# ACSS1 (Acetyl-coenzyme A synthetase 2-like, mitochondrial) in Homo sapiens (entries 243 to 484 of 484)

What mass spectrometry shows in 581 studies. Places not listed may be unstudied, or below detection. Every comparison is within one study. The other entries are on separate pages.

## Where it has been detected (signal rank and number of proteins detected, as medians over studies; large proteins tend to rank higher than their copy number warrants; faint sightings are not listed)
- UT-7 cells  no. 2800 of 5900 (1 study)
- HEK293 cells  no. 3100 of 7100 (23 studies, middle half 2000 to 4100)
- THP-1 cells  no. 2900 of 6100 (7 studies, 1400 to 4200)
- CD8+ CAR-T cells  no. 3000 of 6400 (1 study)
- HL-60 cells  no. 2900 of 5900 (1 study)
- mitral valve  no. 2100 of 3000 (1 study)
- dermal fibroblasts  no. 2900 of 5700 (2 studies, 740 to 5000)
- SET-2 cells  no. 2900 of 5900 (1 study)
- SW48 cells  no. 2200 of 3400 (1 study)
- olfactory mucosa  no. 2200 of 3300 (1 study)
- temporal lobe  no. 2400 of 3800 (1 study)
- MOLM-13 cells  no. 3400 of 7600 (2 studies, 3000 to 3700)
- GP2d cells  no. 3100 of 6200 (1 study)
- PEO1 cells  no. 3100 of 6300 (1 study)
- HAP1 cells  no. 3300 of 7100 (6 studies, 2500 to 4400)
- MIA PaCa-2 cells  no. 3100 of 6400 (6 studies, 2600 to 4700)
- T cells  no. 2300 of 3500 (4 studies, 1900 to 2700)
- CD4+ CAR-T cells  no. 2800 of 5100 (1 study)
- mammary xenograft tumor (Homo sapiens with Mus musculus)  no. 3600 of 8100 (1 study)
- OE19 cells  no. 2300 of 3200 (1 study)
- LOUCY cells  no. 2400 of 3600 (1 study)
- HEK293T cells (Homo sapiens with Severe acute respiratory syndrome coronavirus 2)  no. 2900 of 5200 (1 study)
- HEK293T cells  no. 3400 of 7000 (22 studies, middle half 2900 to 4300)
- NIH:OVCAR-3 cells  no. 2800 of 4900 (1 study)
- CCRF-CEM cells  no. 2400 of 3600 (1 study)
- cortical organoids  no. 2800 of 4900 (2 studies, 2700 to 2900)
- BT-549 cells  no. 3400 of 7000 (1 study)
- A549 cells (Homo sapiens with Human adenovirus C serotype 5)  no. 3000 of 5600 (1 study)
- OCI-AML5 cells  no. 3100 of 5900 (1 study)
- A549 cells (Homo sapiens with Influenza A virus)  no. 3800 of 8800 (2 studies, 3000 to 4600)
- liver  no. 2800 of 4800 (7 studies, 1500 to 5300)
- A549-ACE2 cells  no. 3200 of 6000 (2 studies, 2800 to 3500)
- liver spheroids  no. 3200 of 5900 (1 study)
- skin  no. 3000 of 5200 (3 studies, 1400 to 3700)
- SW480 cells  no. 3400 of 6900 (5 studies, 2400 to 4300)
- pancreatic duct-like organoids  no. 2700 of 4200 (1 study)
- mature monocyte-derived dendritic cells (Homo sapiens with human herpesvirus 2)  no. 2600 of 3800 (1 study)
- microglia  no. 3600 of 7200 (1 study)
- MV4-11 cells  no. 3600 of 7400 (3 studies, 2600 to 4600)
- A549-ACE2 cells (Homo sapiens with Severe acute respiratory syndrome coronavirus 2)  no. 3300 of 6000 (2 studies, 3000 to 3600)
- head and neck squamous cell carcinoma tumor  no. 4100 of 9200 (1 study)
- RD cells  no. 3700 of 7700 (2 studies, 2700 to 4800)
- cultured cancer cells  no. 3900 of 8300 (1 study)
- HEL cells  no. 3200 of 5500 (1 study)
- mammary epithelial and breast cancer cell lines  no. 2800 of 4300 (1 study)
- H441 cells  no. 3700 of 7600 (1 study)
- high-grade glioma  no. 2900 of 4600 (1 study)
- sperm  no. 3100 of 5000 (1 study)
- neural progenitor cells  no. 3300 of 5700 (1 study)
- ML-2 cells  no. 3300 of 5800 (1 study)
- dermal microvascular endothelial cells  no. 3500 of 6700 (2 studies, 3200 to 3800)
- MDA-MB-231 cells  no. 4200 of 9300 (5 studies, 1400 to 6700)
- K029A cells  no. 3500 of 6600 (1 study)
- TT cells  no. 3900 of 8100 (1 study)
- iPSC-derived neural cells  no. 4000 of 8300 (1 study)
- OPM-2 cells  no. 4000 of 8100 (1 study)
- A549 cells  no. 3800 of 7300 (17 studies, middle half 3200 to 4600)
- K562 cells  no. 3900 of 7900 (2 studies, 3700 to 4200)
- bile duct  no. 3000 of 4600 (1 study)
- A549-ACE2 cells (Homo sapiens with Severe acute respiratory syndrome-related coronavirus)  no. 3400 of 5700 (1 study)
- N/TERT-1 keratinocytes  no. 3700 of 6900 (1 study)
- NB1 cells  no. 4100 of 8300 (2 studies, 3500 to 4700)
- A549 cells (Homo sapiens with Simian adenovirus Y25 with Severe acute respiratory syndrome coronavirus 2)  no. 3600 of 6400 (1 study)
- oral squamous cell carcinoma  no. 3100 of 4600 (1 study)
- T24 cells  no. 3600 of 6400 (2 studies, 2000 to 5200)
- endothelial colony forming cells  no. 4100 of 8300 (1 study)
- Ewing sarcoma xenograft tumors (Homo sapiens with Mus musculus)  no. 3400 of 5600 (1 study)
- midbrain organoids  no. 3600 of 6300 (1 study)
- NB4 cells  no. 3200 of 4900 (2 studies, 2500 to 3900)
- LPS141 cells  no. 3700 of 6600 (1 study)
- HMC3 cells  no. 4200 of 8200 (1 study)
- adrenal gland  no. 3800 of 6900 (2 studies, 3100 to 4600)
- MEG-01 cells  no. 4000 of 7300 (2 studies, 3500 to 4400)
- SK-MEL-2 cells  no. 3800 of 6600 (1 study)
- breast  no. 3800 of 6600 (2 studies, 2500 to 5100)
- synovial membrane  no. 3900 of 7000 (1 study)
- tumor  no. 3700 of 6200 (1 study)
- iPSC-derived macrophages  no. 4100 of 7200 (2 studies, 3100 to 5100)
- Ewing sarcoma cells  no. 4200 of 7300 (1 study)
- cerebral organoids  no. 4200 of 7500 (3 studies, 1200 to 4400)
- QBI-293 cells  no. 4100 of 7000 (1 study)
- PC-3 cells  no. 4000 of 6500 (2 studies, 2100 to 5800)
- THP-1 macrophages  no. 3700 of 5500 (2 studies, 3600 to 3700)
- KM12L4a cells  no. 3700 of 5600 (1 study)
- MCF7 and T47D cells  no. 4300 of 7400 (1 study)
- double-positive cells  no. 3800 of 5800 (1 study)
- 1321N1 cells  no. 5300 of 11000 (1 study)
- PANC-1 cells  no. 4700 of 8400 (3 studies, 3900 to 5000)
- blood outgrowth endothelial cells  no. 4700 of 8300 (1 study)
- cardiac endothelial cells  no. 4700 of 8400 (1 study)
- EOL-1 cells  no. 4000 of 5900 (1 study)
- OV231 cells  no. 4400 of 7200 (1 study)
- A375 cells  no. 4700 of 8000 (5 studies, 2400 to 5600)
- neurons  no. 4000 of 5800 (1 study)
- GAMG cells  no. 4600 of 7400 (1 study)
- liver sinusoidal endothelial cells  no. 4400 of 6800 (1 study)
- HFFF2 cells (Homo sapiens with Human betaherpesvirus 5)  no. 4500 of 6800 (1 study)
- brain microvascular endothelial cells  no. 4400 of 6500 (2 studies, 3500 to 5300)
- SK-MEL-147 cells  no. 4900 of 8000 (1 study)
- medulloblastoma  no. 5000 of 8200 (1 study)
- OCI-Ly1 cells  no. 4900 of 7900 (1 study)
- medulloblastoma tumor  no. 5000 of 8300 (1 study)
- SEM cells  no. 5000 of 8100 (1 study)
- A-498 cells  no. 4800 of 7400 (1 study)
- HFFF2 cells  no. 4600 of 6700 (1 study)
- HFFF-TERT fibroblasts (Homo sapiens with Human betaherpesvirus 5)  no. 5200 of 7800 (1 study)
- DLD-1 cells  no. 5700 of 9300 (2 studies, 4800 to 6500)
- liver endothelial cells  no. 5400 of 8400 (1 study)
- kidney tubular epithelial cells  no. 5900 of 9200 (1 study)
- Merkel cell carcinoma xenograft tumor (Homo sapiens with Mus musculus)  no. 6500 of 11000 (1 study)
- HCT116 cells  no. 6800 of 11000 (1 study)
- MDA-MB-468 cells  no. 7300 of 11000 (1 study)
- Huh7 cells  no. 7400 of 11000 (1 study)

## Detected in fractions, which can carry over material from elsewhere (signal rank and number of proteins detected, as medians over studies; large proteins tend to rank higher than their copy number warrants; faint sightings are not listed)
- cerebral cortex, sarkosyl-insoluble fraction  no. 180 of 1800 (1 study)
- substantia nigra, synaptosomes  no. 250 of 1100 (1 study)
- brain, sarkosyl-insoluble fraction  no. 520 of 2500 (1 study)
- cerebral cortex, synaptoneurosomes  no. 1100 of 5400 (1 study)
- HEK293 cells, mitochondria  no. 940 of 3400 (3 studies, 270 to 1500)
- angular gyrus, Sarkosyl-soluble fraction  no. 1100 of 4000 (1 study)
- HEK293 cells, soluble fraction  no. 1200 of 4300 (1 study)
- angular gyrus, sarkosyl-insoluble fraction  no. 1900 of 7500 (1 study)

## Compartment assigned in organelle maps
- mitochondrion  NCI-H1975 cells, Flp-In 293 cells, HEK293 cells
- mitochondrial matrix  HEK293 cells, HCC827 cells

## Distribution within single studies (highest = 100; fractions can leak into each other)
- skin cancer cell lines 100, thyroid cancer cells 88, stomach cancer cell lines 80, haematopoietic and lymphoid cancer cell lines 68, down to urinary tract cancer cells 27
- HCC1569 cells 100, LCC2 cells 26, MCF7 cells 20, BT-549 cells 16, down to SK-BR-3 cells 13
- HCC1419 cells 100, T47D cells 30, MDA-MB-157 cells 28, HCC1143 cells 17, down to CAL-51 cells 12
- SUM185PE cells 100, HCC1599 cells 16, HCC2157 cells 13, HCC1937 cells 13, down to MDA-MB-453 cells 8
- Kupffer cells 100, liver sinusoidal endothelial cells 6, hepatocytes 1, hepatic stellate cells 1
- HT-29 cells 100, induced pluripotent stem cells 6, RKO cells 5
- TOM-1 cells cell surface 100, BV-173 cells cell surface 59, EBV B lymphoblastoid cells cell surface 40, SUP-B15 cells cell surface 38, down to BEL-1 cells cell surface 28
- ME-1 cells 100, Kasumi-1 cells 33, SIG-M5 cells 33, U-937 cells 24, down to MV4-11 cells 1
- SK-MEL-3 cells 100, G-361 cells 37, SH-4 cells 14, A375 cells 10, down to SK-MEL-1 cells 7
- COG-LL-355h cells 100, COG-LL-394h cells 78, MHH-CALL-4 cells 65, 380 cells 63, down to MN-60 cells 16
- KYSE-270 cells 100, SU.86.86 cells 61, TT cells 35, COR-L24 cells 2
- Jurkat cells 100, SK-N-AS cells 50, HEK293T cells 27, CAL-33 cells 9
- Jurkat cells 100, SK-MEL-2 cells 37, SK-MEL-147 cells 28, LPS141 cells 25, down to BLM cells 7
- HPAC cells 100, MIA PaCa-2 cells 24, AsPC-1 cells 16, SW1990 cells 14, down to PANC-1 cells 12
- HepG2 cells 100, Jurkat cells 37, HEK293 cells 4, A549 cells 3, down to LNCaP cells 1
- bone marrow reticulocytes 100
- NOMO-1 cells 100, K562 cells 83, MOLM-16 cells 35
- fractions of MDA-MB-231 cells: motile vesicles 100, blebbisomes 62, large extracellular vesicles 25, small extracellular vesicles 11

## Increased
- adrenocortical tumour vs normal adrenal tissue [adrenal gland tissue from children]: 3.8-fold (n=32)
- osteogenic induction for 14 days vs growth medium (day 0), mock control cells [human ASC/TERT1 adipose-derived mesenchymal stem cells carrying an empty vector]: 2.2-fold (n=3)
- osteogenic induction for 14 days vs growth medium (day 0), control shRNA cells [human ASC/TERT1 adipose-derived mesenchymal stem cells carrying a control shRNA vector]: 2.6-fold (n=3)
- primary colorectal cancer tumour vs normal colon tissue [formalin-fixed paraffin-embedded tissue from colorectal cancer patients]: 1.7-fold (n=16)
- FBL knockdown vs scrambled control, 96 h [cultured human cells]: 1.5-fold (n=3)
- STM METTL3 inhibitor vs DMSO [cultured human cells]: 1.7-fold (n=4)
- 14 days of differentiation (PBS) vs undifferentiated [human neural stem cells differentiated in culture for 14 days vs human neural stem cells in culture]: 2-fold (n=3)
- 30 days of differentiation vs undifferentiated stem cells [human neocortex-derived neuroepithelial stem cell cultures]: 12-fold (n=3)
- 60 days of differentiation vs undifferentiated stem cells [human neocortex-derived neuroepithelial stem cell cultures]: 16-fold (n=3)
- 90 days of differentiation vs undifferentiated stem cells [human neocortex-derived neuroepithelial stem cell cultures]: 16-fold (n=3)
- 120 days of differentiation vs undifferentiated stem cells [human neocortex-derived neuroepithelial stem cell cultures]: 15-fold (n=2)
- gefitinib-resistant HCC827/GR vs parental HCC827 [human HCC827 lung adenocarcinoma cells]: 7.4-fold (n=3)
- NDUFB3 knockout vs wild type [human HEK293T cells]: 1.5-fold (n=3)
- NDUFB10 knockout vs wild type [human HEK293T cells]: 2.8-fold (n=3)
- NDUFS6 knockout vs wild type [human HEK293T cells]: 2-fold (n=3)
- day 11 vs day 7 of culture [human hematopoietic stem cells cultured ex vivo]: 3.3-fold (n=4)
- serum starvation (0.01% FBS, 1 day) vs complete medium [proliferative early-passage human IMR90 lung fibroblasts]: 1.8-fold (n=3)
- Ngn2-induced neurons (18 days) vs hiPSCs [human hiPSC-derived Ngn2-induced neurons vs human hiPSCs]: 3.4-fold (n=2)
- apical-out suspension culture vs Matrigel culture, both in differentiation medium for 6 days [human jejunal enteroids derived from adult stem cells]: 2.4-fold (n=4)
- hepatocellular carcinoma tumor vs adjacent non-tumor tissue [liver tissue from patients with hepatocellular carcinoma]: 4-fold (n=124)
- fibrotic uninvolved airways vs non-fibrotic control airways [airway cells laser-microdissected from human lung tissue sections]: 1.6-fold (n=6)
- fibrotic honeycomb airways vs non-fibrotic control airways [airway cells laser-microdissected from human lung tissue sections]: 1.6-fold (n=6)
- co-culture with neural progenitor cells vs spheroids alone [human MCF-7 breast cancer cells FACS-sorted from 3D spheroids]: 3.5-fold (n=4)
- STARD7 shRNA knockdown vs control shRNA [human MCF7 breast cancer cells]: 2.1-fold (n=3)
- tamoxifen-resistant (TAMR) vs parental, both serum-starved and unstimulated [human MCF7 breast cancer cells]: 1.7-fold (n=3)
- tamoxifen-resistant (TAMR) cells with 4-hydroxytamoxifen vs parental cells in normal medium [human MCF7 breast cancer cells]: 3.7-fold (n=3)
- E14 (1 µM, 18 h) vs DMSO [human MM.1S multiple myeloma cells]: 1.7-fold (n=4)
- 100 nM crenolanib vs DMSO control [human MOLM-14 acute myeloid leukemia cells]: 1.4-fold (n=3)
- ALKAL2 with lorlatinib vs ALKAL2 alone, 24 h [human NB1 neuroblastoma cells]: 1.4-fold (n=2)
- RMC-7977 (168 h) vs DMSO [human PANC-1 pancreatic cancer cells]: 2.8-fold (n=3)
- JWJ-01-306 (5 days) vs DMSO [human pancreatic ductal adenocarcinoma cells]: 2.5-fold (n=3)
- sotorasib plus JWJ-01-306 vs sotorasib alone (5 days) [human pancreatic ductal adenocarcinoma cells]: 2.7-fold (n=3)
- 5 uM brequinar (24 h) vs DMSO [human PaTu-8988T pancreatic cancer cells]: 1.3-fold (n=3)
- KSFM vs MEM culture medium in RWPE-1 cells [human RWPE-1 benign prostate epithelial cells]: 1.7-fold (n=3)
- 10 µM TBBPA vs DMSO (8 days) [in vitro differentiated human SGBS adipocytes]: 1.7-fold (n=4)
- long-term endurance training vs untrained, in men [vastus lateralis skeletal muscle of adult men]: 1.4-fold (n=9)
- long-term endurance training vs untrained, in women [vastus lateralis skeletal muscle of adult women]: 1.4-fold (n=8)
- FB23-2 (8 µM, 24 h) vs DMSO [patient-derived SU-DIPGXIII diffuse midline glioma cells]: 1.7-fold (n=3)
- day 60 vs day 40 [intact dorsal forebrain-enriched telencephalic organoids grown from human H9 embryonic stem cells]: 1.7-fold (n=3)
- semantic dementia vs non-demented controls [laser-microdissected grey matter of temporal cortex from human post-mortem brain]: 2.3-fold (n=22)
- PMA-differentiated M0 macrophages vs undifferentiated THP-1 monocytes [PMA-differentiated human THP-1 macrophages vs human THP-1 cells]: 1.5-fold (n=3)
- DON vs untreated [human U937 promonocytic cells]: 1.4-fold (n=3)
- DON plus prostratin vs untreated [human U937 promonocytic cells]: 1.4-fold (n=3)

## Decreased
- ZDHHC9 knockdown vs control shRNA [human 143B osteosarcoma cells]: 1.5-fold (n=3)
- 22Rv1 prostate cancer cells vs benign RWPE-1 cells, both in MEM [human 22Rv1 prostate cancer cells vs human RWPE-1 benign prostate epithelial cells]: 4.9-fold (n=3)
- BRAF-inhibitor-resistant A375R vs parental A375, both DMSO-treated [BRAF-inhibitor-resistant human A375R melanoma cells selected with PLX4032 vs human A375 melanoma cells]: 2-fold (n=4)
- EBV infection (2 days) vs uninfected [primary B cells isolated from human peripheral blood and cultured]: 1.9-fold (n=3)
- EBV infection (4 days) vs uninfected [primary B cells isolated from human peripheral blood and cultured]: 2.2-fold (n=3)
- EBV infection (7 days) vs uninfected [primary B cells isolated from human peripheral blood and cultured]: 1.9-fold (n=3)
- EBV infection (14 days) vs uninfected [primary B cells isolated from human peripheral blood and cultured]: 2-fold (n=3)
- EBV infection (28 days) vs uninfected [primary B cells isolated from human peripheral blood and cultured]: 2.2-fold (n=3)
- 50 µM morphine (24 h) vs untreated [primary human brain microvascular endothelial cells grown in culture]: 1.6-fold (n=3)
- 3D culture vs 2D culture [human C3A hepatocellular carcinoma cells]: 2.7-fold (n=3)
- alpha variant SARS-CoV-2 (3 days) vs not infected [human Calu-3 lung adenocarcinoma cells]: 1.4-fold (n=3)
- 48 h after BCR stimulation vs before stimulation [primary chronic lymphocytic leukemia B cells from peripheral blood of patients, cultured ex vivo]: 1.6-fold (n=6)
- 96 h after BCR stimulation vs before stimulation [primary chronic lymphocytic leukemia B cells from peripheral blood of patients, cultured ex vivo]: 2.1-fold (n=6)
- neoplastic parenchyma vs histologically healthy acinar parenchyma [microdissected parenchymal regions of pancreas from pancreatic ductal adenocarcinoma patients]: 2.2-fold (n=9)
- STIL vs FOXJ1-negative epithelium [laser-microdissected epithelial cells from human fallopian tube lesions and high-grade serous carcinoma]: 1.5-fold (n=8)
- TGFB1 (10 ng/mL, 48 h) vs untreated [human HCCLM3 hepatocellular carcinoma cells]: 1.6-fold (n=3)
- 50 µM mitragynine (24 h) vs DMSO vehicle [human HT-29 colorectal adenocarcinoma cells]: 1.6-fold (n=5)
- day 7 vs day 0 of differentiation [human imBMEP-A immortalized bone marrow erythroid progenitor cells]: 2-fold (n=8)
- iPSC 201B7 vs parental dermal fibroblasts [human induced pluripotent stem cells 201B7 vs human dermal fibroblasts HDF1388 in culture]: quantified only in Fibroblasts (n=3)
- chronic BRAF-inhibitor resistant vs parental, both DMSO-treated [human K029A melanoma cells]: 4.7-fold (n=3)
- hepatocellular carcinoma vs intrahepatic cholangiocarcinoma on normal liver [fresh-frozen tumour tissue from patients with liver or bile duct cancers]: 4.7-fold (n=6)
- LNCaP prostate cancer cells vs benign RWPE-1 cells, both in MEM [human LNCaP prostate cancer cells vs human RWPE-1 benign prostate epithelial cells]: quantified only in RWPE-1 MEM (n=3)
- FGF2 (24 h) vs control [human MCF-7 breast cancer cells]: 1.8-fold (n=3)
- FGF4 (24 h) vs control [human MCF-7 breast cancer cells]: 1.5-fold (n=3)
- radioresistant vs parental (radiosensitive) [human MDA-MB-231 triple-negative breast cancer cells]: 9.6-fold (n=3)
- EZH2 inhibitor vs DMSO [human OCI-Ly18 diffuse large B cell lymphoma cells]: 2.3-fold (n=4)
- pancreatoblastoma vs normal [formalin-fixed paraffin-embedded pancreas tissue from people]: 3.5-fold (n=9)
- pancreatic ductal adenocarcinoma vs normal [formalin-fixed paraffin-embedded pancreas tissue from people]: 11-fold (n=9)
- PC3 prostate cancer cells vs benign RWPE-1 cells, both in MEM [human PC3 prostate cancer cells vs human RWPE-1 benign prostate epithelial cells]: 3.8-fold (n=3)
- 12 h after enzymatic dissociation vs undissociated monolayer [human induced pluripotent stem cell-derived retinal pigment epithelium monolayers]: 1.3-fold (n=3)
- 48 h after enzymatic dissociation vs undissociated monolayer [human induced pluripotent stem cell-derived retinal pigment epithelium monolayers]: 1.8-fold (n=3)
- VZV infection (30 h) vs uninfected [human SK-N-BE2 neuroblastoma cells]: 1.5-fold (n=4)
- chronic vs acute stimulation at day 6 [in vitro stimulated primary human T cells]: 4.7-fold (n=3)
- chronic vs acute stimulation at day 8 [in vitro stimulated primary human T cells]: 6.2-fold (n=3)
- day 90 vs day 60 [intact dorsal forebrain-enriched telencephalic organoids grown from human H9 embryonic stem cells]: 1.4-fold (n=3)

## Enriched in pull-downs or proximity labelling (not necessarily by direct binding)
- NDUFA9 pull-down vs mitochondrial-targeted control, empty vector, DMSO [streptavidin pull-downs of mitochondrial fractions from human cultured cells expressing TurboID (BF) fusions]: 2.1-fold (n=3)
- MTS-APEX2 labelling pull-down vs negative control [streptavidin pull-downs of biotin-labelled proteins from human HEK293 cells expressing mitochondrial matrix-targeted APEX2]: 17-fold (n=3)
- anti-SSBP1 antibody vs control IgG [antibody-guided proximity-labeling pull-downs from human HEK293T cells]: 14-fold (n=3)
- anti-TOMM20 antibody vs control IgG [antibody-guided proximity-labeling pull-downs from human HEK293T cells]: 4.8-fold (n=3)
- PRICKLE2 miniTurboID vs miniTurboID alone [streptavidin pull-downs of biotinylated proteins from human HEK293 T-REx cells expressing miniTurboID-V5]: 5.2-fold (n=5)
- TLR7 probe vs IgG control [streptavidin pull-downs of cell-surface proximity-labelled human MEL562 melanoma cells]: 8.2-fold (n=3)

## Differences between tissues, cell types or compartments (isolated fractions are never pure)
- density fraction 4 (endo-lysosomal-enriched EVs) vs fraction 1 (plasma membrane-enriched EVs) [extracellular vesicles isolated by density gradient from postmortem brain tissue of individuals with Alzheimer's disease]: 2-fold lower (n=8)
- density fraction 7 (mitochondria-enriched EVs) vs fraction 4 (endo-lysosomal-enriched EVs) [extracellular vesicles isolated by density gradient from postmortem brain tissue of individuals with Alzheimer's disease]: 1.8-fold higher (n=8)
- membrane/organelle fraction vs cytosol, resting cells [Homo sapiens CD4+ T cells]: 3.7-fold higher (n=3)
- FOXJ1-positive vs FOXJ1-negative epithelium [laser-microdissected epithelial cells from human fallopian tube lesions and high-grade serous carcinoma]: 2.3-fold higher (n=25)
- HepG2 cells vs PH5CH hepatocytes [Homo sapiens]: 14-fold higher (n=3)
- HT-29 cells vs iPSCs [Homo sapiens]: 17-fold higher (n=3)
- 30,000 g pellet vs 10,000 g pellet [extracellular vesicles from conditioned medium of human Jurkat cells]: 8.9-fold lower (n=3)
- KURAMOCHI vs NIHOVCAR3 cells [Homo sapiens]: quantified only in NIHOVCAR3 (n=6)
- low-density vs normal-density neutrophils, both after surgery [Homo sapiens]: 12-fold higher (n=4)
- MoVes vs small EVs [extracellular vesicles from human MDA-MB-231 breast cancer cells]: 9-fold higher (n=3)
- hSYN1::dTomato+ neurons vs SOX2::EGFP+ progenitors at day 40 [Homo sapiens]: 1.6-fold lower (n=3)
- hSYN1::dTomato+ neurons vs SOX2::EGFP+ progenitors at day 60 [Homo sapiens]: 1.9-fold lower (n=3)
- hSYN1::dTomato+ neurons vs SOX2::EGFP+ progenitors at day 90 [Homo sapiens]: 1.6-fold lower (n=3)
- hSYN1::dTomato+ neurons vs SOX2::EGFP+ progenitors at day 120 [Homo sapiens]: 1.7-fold lower (n=3)
- islets vs exocrine tissue, non-pregnant [Homo sapiens]: 4.7-fold lower (n=6)
- type II vs type I fibers, before training [Homo sapiens skeletal muscle]: 3.1-fold lower (n=12)
- type II vs type I fibers, before training [Homo sapiens skeletal muscle]: 2.1-fold lower (n=12)